**USP14 – Ubiquitin carboxyl-terminal hydrolase, Equus caballus**

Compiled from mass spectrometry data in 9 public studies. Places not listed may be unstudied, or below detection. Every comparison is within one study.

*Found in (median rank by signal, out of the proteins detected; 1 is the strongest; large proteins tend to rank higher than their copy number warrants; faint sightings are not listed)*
articular cartilage: no. 580 of 3000 (1 study)
right ventricle: no. 740 of 4600 (1 study)
left ventricle: no. 770 of 4500 (1 study)
uterine fluid: no. 230 of 360 (1 study)
myofibroblasts: no. 790 of 3200 (1 study)
deep digital flexor tendon: no. 1100 of 3900 (1 study)
common digital extensor tendon: no. 1100 of 3800 (1 study)
dental pulp: no. 560 of 880 (1 study)
superficial digital flexor tendon: no. 1300 of 4600 (1 study)
left atrium: no. 1200 of 3100 (3 studies, 870 to 2100)
right atrium: no. 1400 of 3900 (2 studies, 780 to 2000)
endometrium: no. 1100 of 2000 (1 study)